**ZNF799 (Zinc finger protein 799), Homo sapiens [Q96GE5]**

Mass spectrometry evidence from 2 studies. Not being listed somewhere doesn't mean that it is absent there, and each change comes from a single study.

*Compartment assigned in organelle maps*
nucleus; NCI-H727 cells

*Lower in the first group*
hypoxia vs normoxia, both at pH 6.4 [human SW1222 colorectal cancer cells]: 2x (n=3)
acidic pH 6.4 vs pH 7.4, both in hypoxia [human SW1222 colorectal cancer cells]: 1.8x (n=3)